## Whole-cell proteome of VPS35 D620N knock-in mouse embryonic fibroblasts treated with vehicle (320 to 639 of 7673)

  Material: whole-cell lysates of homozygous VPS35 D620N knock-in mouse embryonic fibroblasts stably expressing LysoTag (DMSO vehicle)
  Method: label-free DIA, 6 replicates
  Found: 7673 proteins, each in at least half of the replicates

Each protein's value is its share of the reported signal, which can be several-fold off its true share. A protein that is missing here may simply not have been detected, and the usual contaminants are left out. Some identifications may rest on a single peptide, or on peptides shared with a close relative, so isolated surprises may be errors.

  Ras-related protein Rab-2A (Rab2a) [P53994]: 520 ppm
  Lysosome-associated membrane glycoprotein 1 (Lamp1) [P11438]: 520 ppm
  ADP-ribosylation factor 5 (Arf5) [P84084]: 520 ppm
  Peptidyl-prolyl cis-trans isomerase FKBP2 (Fkbp2) [P45878]: 510 ppm
  ATP-dependent RNA helicase A (Dhx9) [O70133]: 510 ppm
  Amino acid transporter heavy chain SLC3A2 (Slc3a2) [P10852]: 510 ppm
  Dihydrolipoyllysine-residue acetyltransferase component of pyruvate dehydrogenase complex, mitochondrial (Dlat) [Q8BMF4]: 510 ppm
  Delta-1-pyrroline-5-carboxylate synthase (Aldh18a1) [Q9Z110]: 510 ppm
  Large ribosomal subunit protein eL43 (Rpl37a) [P61514]: 510 ppm
  Very-long-chain enoyl-CoA reductase (Tecr) [Q9CY27]: 510 ppm
  Nascent polypeptide-associated complex subunit alpha, muscle-specific form (Naca) [P70670]: 510 ppm
  Histone deacetylase 1 (Hdac1) [O09106]: 500 ppm
  Lactadherin (Mfge8) [P21956]: 500 ppm
  Basement membrane-specific heparan sulfate proteoglycan core protein (Hspg2) [Q05793]: 500 ppm
  Staphylococcal nuclease domain-containing protein 1 (Snd1) [Q78PY7]: 500 ppm
  Destrin (Dstn) [Q9R0P5]: 500 ppm
  Cysteine and glycine-rich protein 1 (Csrp1) [P97315]: 490 ppm
  ATP synthase F(1) complex subunit gamma, mitochondrial (Atp5f1c) [Q91VR2]: 490 ppm
  Serine/arginine repetitive matrix protein 2 (Srrm2) [Q8BTI8]: 490 ppm
  Septin-11 (Septin11) [Q8C1B7]: 490 ppm
  Translocon-associated protein subunit delta (Ssr4) [Q62186]: 490 ppm
  Heterogeneous nuclear ribonucleoprotein Q (Syncrip) [Q7TMK9]: 480 ppm
  Eukaryotic translation initiation factor 2 subunit 3, X-linked (Eif2s3x) [Q9Z0N1]: 480 ppm
  WD repeat-containing protein 1 (Wdr1) [O88342]: 480 ppm
  Protein transport protein Sec61 subunit beta (Sec61b) [Q9CQS8]: 480 ppm
  Very-long-chain 3-oxoacyl-CoA reductase (Hsd17b12) [O70503]: 480 ppm
  Calponin-2 (Cnn2) [Q08093]: 480 ppm
  Actin-related protein 2/3 complex subunit 5 (Arpc5) [Q9CPW4]: 470 ppm
  Small ribosomal subunit protein eS27-like (Rps27l) [Q6ZWY3]: 470 ppm
  Eukaryotic translation initiation factor 2 subunit 1 (Eif2s1) [Q6ZWX6]: 470 ppm
  Protein arginine N-methyltransferase 1 (Prmt1) [Q9JIF0]: 470 ppm
  Splicing factor U2AF 65 kDa subunit (U2af2) [P26369]: 470 ppm
  Adenosylhomocysteinase (Ahcy) [P50247]: 470 ppm
  Adenylyl cyclase-associated protein 1 (Cap1) [P40124]: 470 ppm
  Proteasome subunit alpha type-6 (Psma6) [Q9QUM9]: 460 ppm
  Tropomyosin alpha-3 chain (Tpm3) [P21107]: 460 ppm
  Nuclear pore complex protein Nup93 (Nup93) [Q8BJ71]: 460 ppm
  Interferon-induced transmembrane protein 3 (Ifitm3) [Q9CQW9]: 460 ppm
  T-complex protein 1 subunit alpha (Tcp1) [P11983]: 460 ppm
  PDZ and LIM domain protein 7 (Pdlim7) [Q3TJD7]: 460 ppm
  Collagen alpha-2(V) chain (Col5a2) [Q3U962]: 450 ppm
  Fatty acid synthase (Fasn) [P19096]: 450 ppm
  Histone-binding protein RBBP7 (Rbbp7) [Q60973]: 450 ppm
  Eukaryotic initiation factor 4A-III (Eif4a3) [Q91VC3]: 450 ppm
  Rab GDP dissociation inhibitor beta (Gdi2) [Q61598]: 450 ppm
  Nucleosome assembly protein 1-like 1 (Nap1l1) [P28656]: 450 ppm
  Tubulin beta-6 chain (Tubb6) [Q922F4]: 450 ppm
  Adenosine 5'-monophosphoramidase HINT1 (Hint1) [P70349]: 450 ppm
  Importin subunit beta-1 (Kpnb1) [P70168]: 450 ppm
  Aconitate hydratase, mitochondrial (Aco2) [Q99KI0]: 450 ppm
  Nuclear mitotic apparatus protein 1 (Numa1) [E9Q7G0]: 440 ppm
  Actin-related protein 3 (Actr3) [Q99JY9]: 440 ppm
  Desmin (Des) [P31001]: 440 ppm
  Proteasome subunit beta type-6 (Psmb6) [Q60692]: 440 ppm
  Protein transport protein Sec61 subunit alpha isoform 1 (Sec61a1) [P61620]: 440 ppm
  EH domain-containing protein 2 (Ehd2) [Q8BH64]: 440 ppm
  Phosphatidylethanolamine-binding protein 1 (Pebp1) [P70296]: 440 ppm
  Eukaryotic translation initiation factor 3 subunit E (Eif3e) [P60229]: 440 ppm
  Isocitrate dehydrogenase [NAD] subunit alpha, mitochondrial (Idh3a) [Q9D6R2]: 440 ppm
  Serine/threonine-protein phosphatase PP1-beta catalytic subunit (Ppp1cb) [P62141]: 440 ppm
  Myoferlin (Myof) [Q69ZN7]: 440 ppm
  THO complex subunit 4 (Alyref) [O08583]: 440 ppm
  Fascin (Fscn1) [Q61553]: 440 ppm
  Ras-related protein Rab-5C (Rab5c) [P35278]: 440 ppm
  Hypoxia up-regulated protein 1 (Hyou1) [Q9JKR6]: 440 ppm
  Nucleolar protein 56 (Nop56) [Q9D6Z1]: 440 ppm
  14-3-3 protein theta (Ywhaq) [P68254]: 430 ppm
  Proteasome subunit alpha type-4 (Psma4) [Q9R1P0]: 430 ppm
  Isocitrate dehydrogenase [NADP], mitochondrial (Idh2) [P54071]: 430 ppm
  Ribosome-binding protein 1 (Rrbp1) [Q99PL5]: 430 ppm
  T-complex protein 1 subunit zeta (Cct6a) [P80317]: 430 ppm
  Methionine aminopeptidase 2 (Metap2) [O08663]: 430 ppm
  Ubiquitin-like modifier-activating enzyme 1 (Uba1) [Q02053]: 430 ppm
  SWI/SNF complex subunit SMARCC1 (Smarcc1) [P97496]: 430 ppm
  F-actin-capping protein subunit alpha-1 (Capza1) [P47753]: 430 ppm
  Eukaryotic translation initiation factor 5A-1 (Eif5a) [P63242]: 420 ppm
  Endoplasmic reticulum resident protein 29 (Erp29) [P57759]: 420 ppm
  NPC intracellular cholesterol transporter 2 (Npc2) [Q9Z0J0]: 420 ppm
  Succinyl-CoA:3-ketoacid coenzyme A transferase 1, mitochondrial (Oxct1) [Q9D0K2]: 420 ppm
  Serine/arginine-rich splicing factor 1 (Srsf1) [Q6PDM2]: 420 ppm
  Nucleolar protein 58 (Nop58) [Q6DFW4]: 420 ppm
  SPARC (Sparc) [P07214]: 420 ppm
  Src substrate cortactin (Cttn) [Q60598]: 420 ppm
  Serine/threonine-protein phosphatase PP1-alpha catalytic subunit (Ppp1ca) [P62137]: 420 ppm
  Heat shock 70 kDa protein 4 (Hspa4) [Q61316]: 420 ppm
  Reticulon-3 (Rtn3) [Q9ES97]: 420 ppm
  C-1-tetrahydrofolate synthase, cytoplasmic (Mthfd1) [Q922D8]: 420 ppm
  T-complex protein 1 subunit gamma (Cct3) [P80318]: 420 ppm
  U1 small nuclear ribonucleoprotein 70 kDa (Snrnp70) [Q62376]: 410 ppm
  THO complex subunit 2 (Thoc2) [B1AZI6]: 410 ppm
  RNA-binding protein EWS (Ewsr1) [Q61545]: 410 ppm
  Chloride intracellular channel protein 1 (Clic1) [Q9Z1Q5]: 410 ppm
  Bcl-2-associated transcription factor 1 (Bclaf1) [Q8K019]: 410 ppm
  14-3-3 protein beta/alpha (Ywhab) [Q9CQV8]: 410 ppm
  Heterogeneous nuclear ribonucleoprotein H2 (Hnrnph2) [P70333]: 410 ppm
  PDZ and LIM domain protein 1 (Pdlim1) [O70400]: 410 ppm
  Splicing factor U2AF 35 kDa subunit (U2af1) [Q9D883]: 410 ppm
  Dystroglycan 1 (Dag1) [Q62165]: 410 ppm
  Collagen alpha-1(V) chain (Col5a1) [O88207]: 410 ppm
  Matrix metalloproteinase-14 (Mmp14) [P53690]: 410 ppm
  Nucleolar and coiled-body phosphoprotein 1 (Nolc1) [E9Q5C9]: 400 ppm
  RNA-binding protein 39 (Rbm39) [Q8VH51]: 400 ppm
  Septin-2 (Septin2) [P42208]: 400 ppm
  High mobility group protein HMG-I/HMG-Y (Hmga1) [P17095]: 400 ppm
  Alpha-protein kinase 2 (Alpk2) [Q91ZB0]: 400 ppm
  Zyxin (Zyx) [Q62523]: 400 ppm
  Caveolin-1 (Cav1) [P49817]: 400 ppm
  Actin-related protein 2 (Actr2) [P61161]: 400 ppm
  Ras-related protein Rab-6A (Rab6a) [P35279]: 400 ppm
  Aspartyl/asparaginyl beta-hydroxylase (Asph) [Q8BSY0]: 400 ppm
  Poly(U)-binding-splicing factor PUF60 (Puf60) [Q3UEB3]: 400 ppm
  Transmembrane protein 43 (Tmem43) [Q9DBS1]: 400 ppm
  Small ribosomal subunit protein uS19 (Rps15) [P62843]: 400 ppm
  Asparagine--tRNA ligase, cytoplasmic (Nars1) [Q8BP47]: 400 ppm
  Far upstream element-binding protein 1 (Fubp1) [Q91WJ8]: 400 ppm
  RNA-binding protein Raly (Raly) [Q64012]: 400 ppm
  Peptidyl-prolyl cis-trans isomerase FKBP9 (Fkbp9) [Q9Z247]: 390 ppm
  Acidic leucine-rich nuclear phosphoprotein 32 family member B (Anp32b) [Q9EST5]: 390 ppm
  Dihydrolipoyllysine-residue succinyltransferase component of 2-oxoglutarate dehydrogenase complex, mitochondrial (Dlst) [Q9D2G2]: 390 ppm
  Protein L-Myc (Mycl) [P10166]: 390 ppm
  Eukaryotic translation initiation factor 4B (Eif4b) [Q8BGD9]: 390 ppm
  Dihydrolipoyl dehydrogenase, mitochondrial (Dld) [O08749]: 390 ppm
  Histone H1.0 (H1-0) [P10922]: 380 ppm
  Vigilin (Hdlbp) [Q8VDJ3]: 380 ppm
  Eukaryotic initiation factor 4A-II (Eif4a2) [P10630]: 380 ppm
  Eukaryotic translation initiation factor 4 gamma 1 (Eif4g1) [Q6NZJ6]: 380 ppm
  26S proteasome non-ATPase regulatory subunit 1 (Psmd1) [Q3TXS7]: 380 ppm
  Ras-related protein Rab-1B (Rab1b) [Q9D1G1]: 380 ppm
  Succinate dehydrogenase [ubiquinone] iron-sulfur subunit, mitochondrial (Sdhb) [Q9CQA3]: 380 ppm
  Septin-7 (Septin7) [O55131]: 380 ppm
  Ras GTPase-activating-like protein IQGAP1 (Iqgap1) [Q9JKF1]: 380 ppm
  Serine/threonine-protein phosphatase 2A 65 kDa regulatory subunit A alpha isoform (Ppp2r1a) [Q76MZ3]: 380 ppm
  Golgi-associated plant pathogenesis-related protein 1 (Glipr2) [Q9CYL5]: 380 ppm
  Actin-related protein 2/3 complex subunit 3 (Arpc3) [Q9JM76]: 370 ppm
  116 kDa U5 small nuclear ribonucleoprotein component (Eftud2) [O08810]: 370 ppm
  3-ketoacyl-CoA thiolase, mitochondrial (Acaa2) [Q8BWT1]: 370 ppm
  Glucosidase 2 subunit beta (Prkcsh) [O08795]: 370 ppm
  14-3-3 protein eta (Ywhah) [P68510]: 370 ppm
  Surfeit locus protein 4 (Surf4) [Q64310]: 370 ppm
  Phosphoenolpyruvate carboxykinase [GTP], mitochondrial (Pck2) [Q8BH04]: 370 ppm
  High mobility group protein HMGI-C (Hmga2) [P52927]: 370 ppm
  Mitochondrial import receptor subunit TOM20 homolog (Tomm20) [Q9DCC8]: 370 ppm
  Transferrin receptor protein 1 (Tfrc) [Q62351]: 360 ppm
  Protein LYRIC (Mtdh) [Q80WJ7]: 360 ppm
  Eukaryotic translation initiation factor 3 subunit C (Eif3c) [Q8R1B4]: 360 ppm
  Ubiquitin-conjugating enzyme E2 D3 (Ube2d3) [P61079]: 360 ppm
  Eukaryotic translation initiation factor 3 subunit D (Eif3d) [O70194]: 360 ppm
  Coatomer subunit beta (Copb1) [Q9JIF7]: 360 ppm
  Probable ATP-dependent RNA helicase DDX6 (Ddx6) [P54823]: 360 ppm
  Equilibrative nucleoside transporter 1 (Slc29a1) [Q9JIM1]: 360 ppm
  AP-2 complex subunit beta (Ap2b1) [Q9DBG3]: 360 ppm
  Transcription factor BTF3 (Btf3) [Q64152]: 350 ppm
  Signal peptide peptidase (Hm13) [Q9D8V0]: 350 ppm
  Stress-induced-phosphoprotein 1 (Stip1) [Q60864]: 350 ppm
  Succinate--CoA ligase [ADP/GDP-forming] subunit alpha, mitochondrial (Suclg1) [Q9WUM5]: 350 ppm
  C-terminal-binding protein 2 (Ctbp2) [P56546]: 350 ppm
  FERM, ARHGEF and pleckstrin domain-containing protein 1 (Farp1) [F8VPU2]: 350 ppm
  Guanine nucleotide-binding protein G(I)/G(S)/G(T) subunit beta-1 (Gnb1) [P62874]: 350 ppm
  T-complex protein 1 subunit epsilon (Cct5) [P80316]: 350 ppm
  Receptor expression-enhancing protein 5 (Reep5) [Q60870]: 350 ppm
  Proteasome subunit alpha type-7 (Psma7) [Q9Z2U0]: 350 ppm
  Large neutral amino acids transporter small subunit 1 (Slc7a5) [Q9Z127]: 350 ppm
  Guanine nucleotide-binding protein G(s) subunit alpha isoforms XLas (Gnas) [Q6R0H7]: 350 ppm
  Aldehyde dehydrogenase, mitochondrial (Aldh2) [P47738]: 350 ppm
  26S proteasome regulatory subunit 7 (Psmc2) [P46471]: 350 ppm
  ATP synthase F(0) complex subunit e, mitochondrial (Atp5me) [Q06185]: 350 ppm
  Eukaryotic translation initiation factor 3 subunit B (Eif3b) [Q8JZQ9]: 350 ppm
  Cation-independent mannose-6-phosphate receptor (Igf2r) [Q07113]: 340 ppm
  AP-2 complex subunit mu (Ap2m1) [P84091]: 340 ppm
  Small ubiquitin-related modifier 2 (Sumo2) [P61957]: 340 ppm
  Hsc70-interacting protein (St13) [Q99L47]: 340 ppm
  Protein-lysine N-trimethyltransferase SMYD5 (Smyd5) [Q3TYX3]: 340 ppm
  Malate dehydrogenase, cytoplasmic (Mdh1) [P14152]: 340 ppm
  Vacuolar protein sorting-associated protein 35 (Vps35) [Q9EQH3]: 340 ppm
  Deoxynucleotidyltransferase terminal-interacting protein 2 (Dnttip2) [Q8R2M2]: 340 ppm
  Delta(14)-sterol reductase LBR (Lbr) [Q3U9G9]: 340 ppm
  Cytoplasmic dynein 1 heavy chain 1 (Dync1h1) [Q9JHU4]: 340 ppm
  Annexin A6 (Anxa6) [P14824]: 340 ppm
  PRA1 family protein 3 (Arl6ip5) [Q8R5J9]: 330 ppm
  Thioredoxin-dependent peroxide reductase, mitochondrial (Prdx3) [P20108]: 330 ppm
  Ribonuclease inhibitor (Rnh1) [Q91VI7]: 330 ppm
  CCN family member 2 (Ccn2) [P29268]: 330 ppm
  Isocitrate dehydrogenase [NAD] subunit gamma 1, mitochondrial (Idh3g) [P70404]: 330 ppm
  Tripeptidyl-peptidase 2 (Tpp2) [Q64514]: 330 ppm
  Probable ATP-dependent RNA helicase DDX17 (Ddx17) [Q501J6]: 330 ppm
  RuvB-like 1 (Ruvbl1) [P60122]: 330 ppm
  Spectrin alpha chain, non-erythrocytic 1 (Sptan1) [P16546]: 330 ppm
  Fumarate hydratase, mitochondrial (Fh) [P97807]: 330 ppm
  Bifunctional purine biosynthesis protein ATIC (Atic) [Q9CWJ9]: 330 ppm
  Protein canopy homolog 2 (Cnpy2) [Q9QXT0]: 330 ppm
  Actin-related protein 2/3 complex subunit 1B (Arpc1b) [Q9WV32]: 330 ppm
  Large ribosomal subunit protein P1 (Rplp1) [P47955]: 330 ppm
  Procollagen C-endopeptidase enhancer 1 (Pcolce) [Q61398]: 330 ppm
  Monofunctional C1-tetrahydrofolate synthase, mitochondrial (Mthfd1l) [Q3V3R1]: 320 ppm
  Calponin-3 (Cnn3) [Q9DAW9]: 320 ppm
  U2 small nuclear ribonucleoprotein A' (Snrpa1) [P57784]: 320 ppm
  Sterol-4-alpha-carboxylate 3-dehydrogenase, decarboxylating (Nsdhl) [Q9R1J0]: 320 ppm
  Translationally-controlled tumor protein (Tpt1) [P63028]: 320 ppm
  3-hydroxyacyl-CoA dehydrogenase type-2 (Hsd17b10) [O08756]: 320 ppm
  Talin-1 (Tln1) [P26039]: 320 ppm
  26S proteasome non-ATPase regulatory subunit 2 (Psmd2) [Q8VDM4]: 320 ppm
  Reticulocalbin-1 (Rcn1) [Q05186]: 320 ppm
  Inosine-5'-monophosphate dehydrogenase 2 (Impdh2) [P24547]: 320 ppm
  DNA replication licensing factor MCM7 (Mcm7) [Q61881]: 320 ppm
  Transmembrane emp24 domain-containing protein 10 (Tmed10) [Q9D1D4]: 320 ppm
  RNA-binding protein 14 (Rbm14) [Q8C2Q3]: 320 ppm
  ATP synthase peripheral stalk subunit b, mitochondrial (Atp5pb) [Q9CQQ7]: 320 ppm
  Zinc finger RNA-binding protein (Zfr) [O88532]: 320 ppm
  Cytochrome c oxidase subunit 6B1 (Cox6b1) [P56391]: 320 ppm
  NADH dehydrogenase [ubiquinone] 1 alpha subcomplex subunit 8 (Ndufa8) [Q9DCJ5]: 310 ppm
  Ras-related protein Rab-18 (Rab18) [P35293]: 310 ppm
  Metaxin-1 (Mtx1) [P47802]: 310 ppm
  Aminoacyl tRNA synthase complex-interacting multifunctional protein 2 (Aimp2) [Q8R010]: 310 ppm
  Biglycan (Bgn) [P28653]: 310 ppm
  Proteasome subunit alpha type-3 (Psma3) [O70435]: 310 ppm
  Vesicular integral-membrane protein VIP36 (Lman2) [Q9DBH5]: 310 ppm
  DNA replication licensing factor MCM4 (Mcm4) [P49717]: 310 ppm
  Spectrin beta chain, non-erythrocytic 1 (Sptbn1) [Q62261]: 310 ppm
  Interleukin enhancer-binding factor 3 (Ilf3) [Q9Z1X4]: 310 ppm
  Epidermal growth factor receptor substrate 15 (Eps15) [P42567]: 310 ppm
  Long-chain specific acyl-CoA dehydrogenase, mitochondrial (Acadl) [P51174]: 310 ppm
  Lamin-B1 (Lmnb1) [P14733]: 310 ppm
  U1 small nuclear ribonucleoprotein A (Snrpa) [Q62189]: 310 ppm
  Cytochrome c, somatic (Cycs) [P62897]: 310 ppm
  Arginine--tRNA ligase, cytoplasmic (Rars1) [Q9D0I9]: 310 ppm
  Sideroflexin-3 (Sfxn3) [Q91V61]: 310 ppm
  Valine--tRNA ligase (Vars1) [Q9Z1Q9]: 310 ppm
  Vitamin K epoxide reductase complex subunit 1 (Vkorc1) [Q9CRC0]: 310 ppm
  Pyrroline-5-carboxylate reductase 2 (Pycr2) [Q922Q4]: 310 ppm
  Transmembrane 9 superfamily member 3 (Tm9sf3) [Q9ET30]: 310 ppm
  Sarcoplasmic/endoplasmic reticulum calcium ATPase 2 (Atp2a2) [O55143]: 300 ppm
  AP-2 complex subunit sigma (Ap2s1) [P62743]: 300 ppm
  Importin subunit alpha-1 (Kpna2) [P52293]: 300 ppm
  S-formylglutathione hydrolase (Esd) [Q9R0P3]: 300 ppm
  Ribose-phosphate pyrophosphokinase 1 (Prps1) [Q9D7G0]: 300 ppm
  Elongation factor Tu, mitochondrial (Tufm) [Q8BFR5]: 300 ppm
  Peripheral plasma membrane protein CASK (Cask) [O70589]: 300 ppm
  ATP-dependent RNA helicase DDX1 (Ddx1) [Q91VR5]: 300 ppm
  FACT complex subunit SSRP1 (Ssrp1) [Q08943]: 300 ppm
  Histone deacetylase complex subunit SAP18 (Sap18) [O55128]: 300 ppm
  28S rRNA (cytosine-C(5))-methyltransferase (Nop2) [Q922K7]: 300 ppm
  Pyruvate dehydrogenase E1 component subunit beta, mitochondrial (Pdhb) [Q9D051]: 300 ppm
  Polypyrimidine tract-binding protein 2 (Ptbp2) [Q91Z31]: 300 ppm
  PDZ and LIM domain protein 5 (Pdlim5) [Q8CI51]: 300 ppm
  Vesicle-associated membrane protein-associated protein A (Vapa) [Q9WV55]: 300 ppm
  Rho-related GTP-binding protein RhoC (Rhoc) [Q62159]: 300 ppm
  DAZ-associated protein 1 (Dazap1) [Q9JII5]: 300 ppm
  Spermidine synthase (Srm) [Q64674]: 300 ppm
  Peroxiredoxin-6 (Prdx6) [O08709]: 300 ppm
  Dolichyl-diphosphooligosaccharide--protein glycosyltransferase subunit STT3A (Stt3a) [P46978]: 290 ppm
  Acetyl-CoA acetyltransferase, mitochondrial (Acat1) [Q8QZT1]: 290 ppm
  Prolyl 4-hydroxylase subunit alpha-2 (P4ha2) [Q60716]: 290 ppm
  Coronin-1C (Coro1c) [Q9WUM4]: 290 ppm
  Prolow-density lipoprotein receptor-related protein 1 (Lrp1) [Q91ZX7]: 290 ppm
  RNA-splicing ligase RtcB homolog (Rtcb) [Q99LF4]: 290 ppm
  Carbonyl reductase [NADPH] 2 (Cbr2) [P08074]: 290 ppm
  Eukaryotic translation initiation factor 3 subunit A (Eif3a) [P23116]: 290 ppm
  Mitotic checkpoint protein BUB3 (Bub3) [Q9WVA3]: 290 ppm
  Cytosol aminopeptidase (Lap3) [Q9CPY7]: 290 ppm
  Heterochromatin protein 1-binding protein 3 (Hp1bp3) [Q3TEA8]: 290 ppm
  Splicing factor 3B subunit 3 (Sf3b3) [Q921M3]: 290 ppm
  26S proteasome non-ATPase regulatory subunit 14 (Psmd14) [O35593]: 290 ppm
  Integrin alpha-5 (Itga5) [P11688]: 290 ppm
  FACT complex subunit SPT16 (Supt16h) [Q920B9]: 290 ppm
  Sorting nexin-17 (Snx17) [Q8BVL3]: 290 ppm
  LIM domain and actin-binding protein 1 (Lima1) [Q9ERG0]: 290 ppm
  Trifunctional enzyme subunit alpha, mitochondrial (Hadha) [Q8BMS1]: 290 ppm
  Argininosuccinate synthase (Ass1) [P16460]: 290 ppm
  Matrin-3 (Matr3) [Q8K310]: 280 ppm
  Eukaryotic translation initiation factor 3 subunit I (Eif3i) [Q9QZD9]: 280 ppm
  Transformer-2 protein homolog beta (Tra2b) [P62996]: 280 ppm
  6-phosphogluconate dehydrogenase, decarboxylating (Pgd) [Q9DCD0]: 280 ppm
  Interleukin enhancer-binding factor 2 (Ilf2) [Q9CXY6]: 280 ppm
  Cofilin-2 (Cfl2) [P45591]: 280 ppm
  Nuclear factor 1 B-type (Nfib) [P97863]: 280 ppm
  Peroxisomal multifunctional enzyme type 2 (Hsd17b4) [P51660]: 280 ppm
  Band 4.1-like protein 2 (Epb41l2) [O70318]: 280 ppm
  Ras-related protein R-Ras (Rras) [P10833]: 280 ppm
  Large ribosomal subunit protein mL65 (Mrps30) [Q9D0G0]: 280 ppm
  Sideroflexin-1 (Sfxn1) [Q99JR1]: 280 ppm
  Chondroitin sulfate proteoglycan 4 (Cspg4) [Q8VHY0]: 280 ppm
  Amine oxidase [flavin-containing] A (Maoa) [Q64133]: 280 ppm
  Eukaryotic translation initiation factor 6 (Eif6) [O55135]: 280 ppm
  Lupus La protein homolog (Ssb) [P32067]: 280 ppm
  Importin-5 (Ipo5) [Q8BKC5]: 280 ppm
  Actin-related protein 2/3 complex subunit 2 (Arpc2) [Q9CVB6]: 280 ppm
  Guanine nucleotide-binding protein G(i) subunit alpha-3 (Gnai3) [Q9DC51]: 270 ppm
  Signal peptidase complex subunit 2 (Spcs2) [Q9CYN2]: 270 ppm
  Protein mago nashi homolog (Magoh/Magohb) [P61327]: 270 ppm
  Succinate dehydrogenase [ubiquinone] flavoprotein subunit, mitochondrial (Sdha) [Q8K2B3]: 270 ppm
  26S proteasome non-ATPase regulatory subunit 3 (Psmd3) [P14685]: 270 ppm
  Brain acid soluble protein 1 (Basp1) [Q91XV3]: 270 ppm
  S-methyl-5'-thioadenosine phosphorylase (Mtap) [Q9CQ65]: 270 ppm
  Glutaminase kidney isoform, mitochondrial (Gls) [D3Z7P3]: 270 ppm
  Peptidyl-prolyl cis-trans isomerase D (Ppid) [Q9CR16]: 270 ppm
  Tripeptidyl-peptidase 1 (Tpp1) [O89023]: 270 ppm
  U5 small nuclear ribonucleoprotein 200 kDa helicase (Snrnp200) [Q6P4T2]: 270 ppm
  Ubiquitin carboxyl-terminal hydrolase 14 (Usp14) [Q9JMA1]: 270 ppm
  Leucine--tRNA ligase, cytoplasmic (Lars1) [Q8BMJ2]: 270 ppm
  ADP-ribosylation factor-like protein 8B (Arl8b) [Q9CQW2]: 270 ppm
  Trifunctional enzyme subunit beta, mitochondrial (Hadhb) [Q99JY0]: 270 ppm
  Peptidyl-prolyl cis-trans isomerase FKBP1A (Fkbp1a) [P26883]: 270 ppm
  Ras-related protein Rab-14 (Rab14) [Q91V41]: 270 ppm
  Eukaryotic translation initiation factor 2A (Eif2a) [Q8BJW6]: 270 ppm
  Structural maintenance of chromosomes protein 1A (Smc1a) [Q9CU62]: 260 ppm
  Sodium/potassium-transporting ATPase subunit beta-3 (Atp1b3) [P97370]: 260 ppm
  Microtubule-associated protein 4 (Map4) [P27546]: 260 ppm
  GTPase KRas (Kras) [P32883]: 260 ppm
  Ubiquitin-conjugating enzyme E2 N (Ube2n) [P61089]: 260 ppm
  Chromodomain-helicase-DNA-binding protein 4 (Chd4) [Q6PDQ2]: 260 ppm
  Procollagen galactosyltransferase 1 (Colgalt1) [Q8K297]: 260 ppm
  Regulator of nonsense transcripts 1 (Upf1) [Q9EPU0]: 260 ppm
  Transmembrane emp24 domain-containing protein 9 (Tmed9) [Q99KF1]: 260 ppm
  Calpain-2 catalytic subunit (Capn2) [O08529]: 260 ppm
  Eukaryotic translation initiation factor 3 subunit F (Eif3f) [Q9DCH4]: 260 ppm
  Splicing factor 3B subunit 1 (Sf3b1) [Q99NB9]: 260 ppm
  Acid ceramidase (Asah1) [Q9WV54]: 260 ppm
  Extended synaptotagmin-1 (Esyt1) [Q3U7R1]: 260 ppm
  Catenin delta-1 (Ctnnd1) [P30999]: 260 ppm
  Ribosomal protein eL22-like 1 (Rpl22l1) [Q9D7S7]: 260 ppm